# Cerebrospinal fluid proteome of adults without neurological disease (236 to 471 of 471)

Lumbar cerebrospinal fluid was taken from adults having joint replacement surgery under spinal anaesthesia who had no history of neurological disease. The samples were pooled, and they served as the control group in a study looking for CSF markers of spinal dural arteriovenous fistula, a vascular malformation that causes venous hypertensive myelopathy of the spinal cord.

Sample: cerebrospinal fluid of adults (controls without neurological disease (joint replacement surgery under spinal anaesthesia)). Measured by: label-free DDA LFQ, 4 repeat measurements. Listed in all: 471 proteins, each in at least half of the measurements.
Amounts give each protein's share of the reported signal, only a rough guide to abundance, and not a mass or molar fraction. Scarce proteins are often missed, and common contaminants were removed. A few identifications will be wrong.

| symbol | protein id | share (ppm) |
| --- | --- | --- |
| QSOX1 | O00391 | 45 |
| C16orf89 | Q6UX73 | 44 |
| IGHV6-1 | A0A0B4J1U7 | 44 |
| CPQ | Q9Y646 | 43 |
| AXL | P30530 | 42 |
| NRXN1 | Q9ULB1 | 42 |
| OMD | Q99983 | 41 |
| ADAM22 | Q9P0K1 | 40 |
| ALDOC | P09972 | 40 |
| SELENOP | P49908 | 39 |
| IGKV1-27 | A0A075B6S5 | 39 |
| ENO1 | P06733 | 39 |
| CNTNAP4 | Q9C0A0 | 39 |
| LY6H | O94772 | 38 |
| SCG5 | P05408 | 37 |
| IGLV3-25 | P01717 | 37 |
| CGREF1 | Q99674 | 37 |
| IGKV1-17 | P01599 | 36 |
| ENDOD1 | O94919 | 36 |
| QPCT | Q16769 | 36 |
| ALDOA | P04075 | 35 |
| CTSZ | Q9UBR2 | 34 |
| FSTL1 | Q12841 | 34 |
| HABP2 | Q14520 | 34 |
| FBLN5 | Q9UBX5 | 33 |
| SEZ6L2 | Q6UXD5 | 32 |
| CTSL | P07711 | 32 |
| C1QA | P02745 | 32 |
| PTPRS | Q13332 | 31 |
| APCS | P02743 | 31 |
| LRRC4B | Q9NT99 | 30 |
| CPB2 | Q96IY4 | 30 |
| NID1 | P14543 | 30 |
| IGHV3-9/IGHV3-43D | P01782 | 30 |
| MFAP4 | P55083 | 28 |
| IGFALS | P35858 | 28 |
| APLP2 | Q06481 | 28 |
| RNASET2 | O00584 | 27 |
| CADM2 | Q8N3J6 | 27 |
| COL6A3 | P12111 | 27 |
| LGALS1 | P09382 | 26 |
| MAN1A1 | P33908 | 26 |
| IL6ST | P40189 | 26 |
| POMGNT1 | Q8WZA1 | 26 |
| PTPRN | Q16849 | 25 |
| RTN4R | Q9BZR6 | 25 |
| BPNT2 | Q9NX62 | 25 |
| APOC2 | P02655 | 24 |
| PLXNB2 | O15031 | 24 |
| CD163 | Q86VB7 | 24 |
| ATP6AP2 | O75787 | 24 |
| TPP1 | O14773 | 24 |
| CA2 | P00918 | 24 |
| HPR | P00739 | 23 |
| LBP | P18428 | 22 |
| AGRN | O00468 | 22 |
| OAF | Q86UD1 | 22 |
| RNASE4 | P34096 | 22 |
| PARK7 | Q99497 | 22 |
| PRCP | P42785 | 22 |
| ADAMTS1 | Q9UHI8 | 21 |
| MDH1 | P40925 | 21 |
| LYVE1 | Q9Y5Y7 | 21 |
| SORCS3 | Q9UPU3 | 21 |
| ITIH5 | Q86UX2 | 21 |
| FSTL4 | Q6MZW2 | 20 |
| CNTFR | P26992 | 20 |
| PCMT1 | P22061 | 20 |
| ART3 | Q13508 | 19 |
| ATRN | O75882 | 19 |
| TNXB | P22105 | 19 |
| ADGRL1 | O94910 | 19 |
| PPIA | P62937 | 19 |
| RGMB | Q6NW40 | 19 |
| SLITRK1 | Q96PX8 | 18 |
| AGA | P20933 | 17 |
| FRZB | Q92765 | 17 |
| VCAN | P13611 | 16 |
| ICOSLG | O75144 | 16 |
| FUCA2 | Q9BTY2 | 16 |
| PTPRD | P23468 | 16 |
| YWHAZ | P63104 | 16 |
| DCN | P07585 | 16 |
| LAMP2 | P13473 | 16 |
| ADGRB2 | O60241 | 16 |
| VASN | Q6EMK4 | 16 |
| EXTL2 | Q9UBQ6 | 16 |
| TCN2 | P20062 | 15 |
| PPIB | P23284 | 15 |
| FETUB | Q9UGM5 | 15 |
| HEXB | P07686 | 15 |
| PROS1 | P07225 | 14 |
| JCHAIN | P01591 | 14 |
| PTPRG | P23470 | 14 |
| ENO2 | P09104 | 14 |
| VIM | P08670 | 14 |
| GSTP1 | P09211 | 14 |
| MINPP1 | Q9UNW1 | 14 |
| IGHV2-70D/IGHV2-70 | A0A0C4DH43 | 13 |
| GGH | Q92820 | 13 |
| HYOU1 | Q9Y4L1 | 13 |
| FGFR1 | P11362 | 13 |
| PTPRN2 | Q92932 | 13 |
| PAPLN | O95428 | 13 |
| VSTM2B | A6NLU5 | 12 |
| OLFML3 | Q9NRN5 | 12 |
| TYRO3 | Q06418 | 12 |
| HBG2/HBG1 | P69892 | 12 |
| LDHA | P00338 | 11 |
| ECM2 | O94769 | 11 |
| PCDH1 | Q08174 | 11 |
| LTBP4 | Q8N2S1 | 11 |
| MASP1 | P48740 | 11 |
| PCDHGC5 | Q9Y5F6 | 11 |
| NPTX2 | P47972 | 11 |
| EFEMP2 | O95967 | 11 |
| CD5L | O43866 | 11 |
| GDI1 | P31150 | 11 |
| L1CAM | P32004 | 11 |
| FGFR2 | P21802 | 10 |
| SEMA3G | Q9NS98 | 10 |
| LRP1 | Q07954 | 10 |
| CD55 | P08174 | 10 |
| SEMA4B | Q9NPR2 | 9.7 |
| GDA | Q9Y2T3 | 9.7 |
| PRRT3 | Q5FWE3 | 9.5 |
| CTSB | P07858 | 9.5 |
| HEXA | P06865 | 9.1 |
| CAT | P04040 | 9.1 |
| CALR | P27797 | 9.1 |
| IDS | P22304 | 8.9 |
| TNR | Q92752 | 8.9 |
| PROC | P04070 | 8.9 |
| CANT1 | Q8WVQ1 | 8.7 |
| CPVL | Q9H3G5 | 8.5 |
| GPC1 | P35052 | 8.2 |
| APOL1 | O14791 | 8.2 |
| ADGRL3 | Q9HAR2 | 8.2 |
| HSPA5 | P11021 | 8.2 |
| LAMA2 | P24043 | 8.2 |
| SHBG | P04278 | 8.1 |
| MEGF10 | Q96KG7 | 8 |
| SLC4A1 | P02730 | 7.9 |
| IGKV1-16 | P04430 | 7.9 |
| PFN1 | P07737 | 7.8 |
| ICAM5 | Q9UMF0 | 7.7 |
| ITIH3 | Q06033 | 7.7 |
| FMOD | Q06828 | 7.7 |
| EFNB2 | P52799 | 7.6 |
| FUCA1 | P04066 | 7.6 |
| LAMB1 | P07942 | 7.5 |
| MST1 | P26927 | 7.4 |
| GALNT2 | Q10471 | 7.3 |
| PRG4 | Q92954 | 7.3 |
| PTPRF | P10586 | 7.2 |
| SGCE | O43556 | 7.2 |
| GOLM1 | Q8NBJ4 | 7.2 |
| CFHR2 | P36980 | 7.1 |
| GRIA4 | P48058 | 7.1 |
| CDH8 | P55286 | 7 |
| RTN4RL2 | Q86UN3 | 7 |
| VCAM1 | P19320 | 6.9 |
| NID2 | Q14112 | 6.9 |
| TAGLN | Q01995 | 6.8 |
| LAMC1 | P11047 | 6.5 |
| LAMB2 | P55268 | 6.3 |
| SIAE | Q9HAT2 | 6.3 |
| SORL1 | Q92673 | 6.2 |
| COL3A1 | P02461 | 5.8 |
| CPN2 | P22792 | 5.6 |
| TXN | P10599 | 5.5 |
| PCDHAC2 | Q9Y5I4 | 5.4 |
| CBLN3 | Q6UW01 | 5.4 |
| SCRG1 | O75711 | 5.2 |
| LCP1 | P13796 | 5 |
| GPR37 | O15354 | 5 |
| FBLN2 | P98095 | 5 |
| HGFAC | Q04756 | 5 |
| APOM | O95445 | 4.9 |
| NECTIN1 | Q15223 | 4.8 |
| PRAP1 | Q96NZ9 | 4.6 |
| PODXL2 | Q9NZ53 | 4.6 |
| ESAM | Q96AP7 | 4.6 |
| SERPINB6 | P35237 | 4.6 |
| PRELP | P51888 | 4.5 |
| MAN2A1 | Q16706 | 4.5 |
| MSN | P26038 | 4.5 |
| PGK1 | P00558 | 4.4 |
| CBLN1/CBLN2 | P23435 | 4.2 |
| F10 | P00742 | 4.2 |
| CSF1 | P09603 | 4.1 |
| COL15A1 | P39059 | 4.1 |
| PRDX6 | P30041 | 3.9 |
| VSIG4 | Q9Y279 | 3.8 |
| B3GNT2 | Q9NY97 | 3.7 |
| AEBP1 | Q8IUX7 | 3.6 |
| B4GALT1 | P15291 | 3.5 |
| COCH | O43405 | 3.4 |
| CDH4 | P55283 | 3.4 |
| BASP1 | P80723 | 3.3 |
| CAMK2B | Q13554 | 3.3 |
| F13B | P05160 | 3.2 |
| NAGLU | P54802 | 3.1 |
| CCN3 | P48745 | 3.1 |
| IGKV1-5 | P01602 | 3.1 |
| THBS4 | P35443 | 2.8 |
| CYCS | P99999 | 2.8 |
| NRP1 | O14786 | 2.7 |
| XXYLT1 | Q8NBI6 | 2.7 |
| GNS | P15586 | 2.7 |
| CTSF | Q9UBX1 | 2.4 |
| TGOLN2 | O43493 | 2.4 |
| PCDH9 | Q9HC56 | 2.4 |
| ROBO1 | Q9Y6N7 | 2.2 |
| TMEM132D | Q14C87 | 2.1 |
| VWF | P04275 | 2.1 |
| BCHE | P06276 | 2 |
| VCL | P18206 | 1.8 |
| HTRA1 | Q92743 | 1.8 |
| ICAM2 | P13598 | 1.7 |
| GPI | P06744 | 1.7 |
| SLITRK4 | Q8IW52 | 1.4 |
| CHAD | O15335 | 1.4 |
| TKT | P29401 | 1.4 |
| ITM2B | Q9Y287 | 1.3 |
| TAGLN2 | P37802 | 1.3 |
| NRP2 | O60462 | 1.2 |
| PCDH17 | O14917 | 1.2 |
| PTN | P21246 | 1.2 |
| ADAM11 | O75078 | 1.2 |
| LTF | P02788 | 1.2 |
| DPP7 | Q9UHL4 | 1.1 |
| B3GALNT1 | O75752 | 0.75 |
| GDI2 | P50395 | 0.67 |
| PCSK9 | Q8NBP7 | 0.32 |
| RBP3 | P10745 | 0.29 |